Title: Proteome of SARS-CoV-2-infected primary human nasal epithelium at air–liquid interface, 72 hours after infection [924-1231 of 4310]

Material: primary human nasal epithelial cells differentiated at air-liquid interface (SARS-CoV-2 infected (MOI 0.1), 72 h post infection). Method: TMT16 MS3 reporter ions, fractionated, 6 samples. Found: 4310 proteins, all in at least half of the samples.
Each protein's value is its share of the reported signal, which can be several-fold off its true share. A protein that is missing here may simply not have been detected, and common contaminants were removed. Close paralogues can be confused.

XPO1: 0.018%; LMAN2: 0.018%; RALY: 0.018%; NIT2: 0.018%; ODF2: 0.018%; UAP1: 0.018%; CTBS: 0.017%; B2M: 0.017%; AFG3L2: 0.017%; PAK2: 0.017%; API5: 0.017%; RPS28: 0.017%; STT3A: 0.017%.
SRP14: 0.017%; CSE1L: 0.017%; TES: 0.017%; CP: 0.017%; PACSIN2: 0.017%; FLII: 0.017%; NUP93: 0.017%; DCXR: 0.017%; PSMD11: 0.017%; NUDT5: 0.017%; TPP2: 0.017%; CYP2S1: 0.017%; PTMA: 0.017%.
EPS8L1: 0.017%; GSPT1: 0.017%; DBNL: 0.017%; GNA11: 0.017%; NUCB1: 0.016%; MOGS: 0.016%; EIF4A2: 0.016%; PSPC1: 0.016%; DNAI1: 0.016%; RPL27A: 0.016%; OXCT1: 0.016%; STOM: 0.016%; TM9SF2: 0.016%.
APEX1: 0.016%; TUBB: 0.016%; TPP1: 0.016%; RAB25: 0.016%; KIAA1217: 0.016%; HARS1: 0.016%; CDO1: 0.016%; CARS1: 0.016%; SARS1: 0.016%; PSMB7: 0.016%; SCFD1: 0.016%; EIF1AX/EIF1AY: 0.016%; TMEM109: 0.016%.
DNAH7: 0.016%; SLC25A10: 0.016%; STAT3: 0.016%; CEP135: 0.016%; RPL22: 0.016%; ACSS1: 0.016%; PDXK: 0.016%; AKR1D1: 0.016%; SLIRP: 0.016%; PRODH: 0.016%; S100P: 0.016%; UBE2V1: 0.016%; GLB1: 0.016%.
RPS29: 0.016%; BDH2: 0.016%; RTN3: 0.016%; EWSR1: 0.016%; TEKT2: 0.016%; GMPPB: 0.016%; SYNE1: 0.015%; PCYOX1: 0.015%; DDX6: 0.015%; BCAM: 0.015%; STOML2: 0.015%; U2AF2: 0.015%; AHSA1: 0.015%.
ZNF185: 0.015%; MVK: 0.015%; FIS1: 0.015%; ARF4: 0.015%; HINT2: 0.015%; CSDE1: 0.015%; AK8: 0.015%; GPX4: 0.015%; IMPDH2: 0.015%; SNCA: 0.015%; MAP2K2: 0.015%; IFT56: 0.015%; PSMA5: 0.015%.
AKR7A2: 0.015%; ARPC3: 0.015%; DCDC2B: 0.015%; TRA2B: 0.015%; SHMT2: 0.015%; RTRAF: 0.015%; STRAP: 0.015%; IDE: 0.015%; RSPH3: 0.015%; ARHGAP1: 0.015%; DNAJB13: 0.015%; PKP3: 0.015%; SEC11A: 0.015%.
ODAD3: 0.015%; FBL: 0.015%; TXNL1: 0.015%; COX5A: 0.015%; VIM: 0.015%; PTPA: 0.015%; ERAP1: 0.015%; TXNRD2: 0.015%; ATP1B3: 0.015%; ACOT13: 0.015%; SMAP: 0.014%; OPA1: 0.014%; IPO5: 0.014%.
GSTT1: 0.014%; FANK1: 0.014%; NAPA: 0.014%; ATP6V1B2: 0.014%; TWF1: 0.014%; OAT: 0.014%; PLS1: 0.014%; MAP1A: 0.014%; EML4: 0.014%; TMED10: 0.014%; PRPF19: 0.014%; MECP2: 0.014%; DDX46: 0.014%.
TMED4: 0.014%; IFT140: 0.014%; PYCARD: 0.014%; PI3: 0.014%; NDUFB7: 0.014%; SERPINB2: 0.014%; DNM1L: 0.014%; SLC44A4: 0.014%; TCOF1: 0.014%; HSD17B12: 0.014%; QNG1: 0.014%; SRRT: 0.014%; SNRPB2: 0.014%.
SEC61A1/SEC61A2: 0.014%; NAPRT: 0.014%; RCC2: 0.014%; DNAJC3: 0.014%; NAP1L1: 0.014%; APEH: 0.014%; IFT74: 0.014%; FUCA1: 0.014%; NEBL: 0.014%; PRSS23: 0.014%; PSCA: 0.014%; CIB1: 0.014%; SEC23IP: 0.014%.
CPT2: 0.014%; CFAP276: 0.014%; SRC: 0.014%; DNAI2: 0.014%; UBA2: 0.013%; NME5: 0.013%; DYNLT4: 0.013%; DHCR7: 0.013%; NDUFC2/NDUFC2-KCTD14: 0.013%; ATP5ME: 0.013%; SAP18: 0.013%; FLOT1: 0.013%; EIF3H: 0.013%.
PSMD5: 0.013%; VPS13C: 0.013%; CAV1: 0.013%; PTGFRN: 0.013%; F11R: 0.013%; TPM4: 0.013%; TUBB2A/TUBB2B: 0.013%; CAPZA2: 0.013%; SLC25A4: 0.013%; UBE2D3: 0.013%; CGN: 0.013%; MUC1: 0.013%; TXNDC5: 0.013%.
RSL1D1: 0.013%; CPSF6: 0.013%; HSPA6: 0.013%; ROPN1L: 0.013%; CPT1A: 0.013%; FLOT2: 0.013%; PSIP1: 0.013%; NOMO2/NOMO3: 0.013%; FUS: 0.013%; CIBAR2: 0.013%; GET3: 0.013%; RAB3D: 0.013%; EPS8: 0.013%.
DGLUCY: 0.013%; EFTUD2: 0.013%; AP3B1: 0.013%; SRSF7: 0.013%; DHRS7B: 0.013%; AK7: 0.013%; GGH: 0.013%; AIMP1: 0.013%; RBM8A: 0.013%; CD101: 0.013%; PSMB5: 0.013%; IDH3B: 0.013%; CLU: 0.013%.
SKP1: 0.013%; RAB2A: 0.013%; PPIH: 0.013%; HAGH: 0.013%; MSLN: 0.012%; PRPF6: 0.012%; PCMT1: 0.012%; ARMC3: 0.012%; GALE: 0.012%; SMARCC2: 0.012%; RPS26/RPS26P11: 0.012%; C7orf57: 0.012%; TMC4: 0.012%.
CAPSL: 0.012%; DDT/DDTL: 0.012%; DAZAP1: 0.012%; EIF6: 0.012%; BUB3: 0.012%; APOL2: 0.012%; CDH1: 0.012%; UQCR10: 0.012%; NDUFA2: 0.012%; AQP5: 0.012%; DCPS: 0.012%; LCN2: 0.012%; IVD: 0.012%.
ACOT9: 0.012%; PMM2: 0.012%; SEC61B: 0.012%; CRYM: 0.012%; LYPLA1: 0.012%; PCBD1: 0.012%; MISP: 0.012%; SLC6A14: 0.012%; OAS3: 0.012%; PPP6C: 0.012%; FARP1: 0.012%; PSMC4: 0.012%; SF1: 0.012%.
CAPRIN1: 0.012%; LSS: 0.012%; TOR1AIP1: 0.012%; TAP2: 0.012%; APPL2: 0.012%; RPA1: 0.012%; C11orf54: 0.012%; MX2: 0.012%; LRRC47: 0.012%; PRKCD: 0.012%; GMDS: 0.012%; CNP: 0.012%; GUSB: 0.012%.
OGDH: 0.012%; CFAP58: 0.012%; IFT70B: 0.012%; FKBP5: 0.012%; ARF6: 0.012%; SUGT1: 0.012%; ACSL3: 0.012%; COPS4: 0.012%; PRXL2A: 0.012%; ILVBL: 0.012%; HSDL2: 0.012%; DHCR24: 0.012%; EHD4: 0.012%.
VAPB: 0.012%; LYN: 0.012%; ENO2: 0.012%; G3BP1: 0.012%; PSMD8: 0.011%; SLC16A3: 0.011%; PARP4: 0.011%; EIF3I: 0.011%; NDUFS3: 0.011%; LETM1: 0.011%; SSH3: 0.011%; MICOS13: 0.011%; FAM98B: 0.011%.
CHMP2A: 0.011%; CYC1: 0.011%; SERPINB13: 0.011%; MAGED2: 0.011%; DNAJC8: 0.011%; SNRPD3: 0.011%; DKC1: 0.011%; IPO7: 0.011%; PACSIN3: 0.011%; LXN: 0.011%; SEPTIN11: 0.011%; GRHPR: 0.011%; U2AF1: 0.011%.
MYH10: 0.011%; RRAS2: 0.011%; S100A2: 0.011%; ETHE1: 0.011%; BZW2: 0.011%; UBAP2L: 0.011%; USP9X: 0.011%; SULT2B1: 0.011%; GFUS: 0.011%.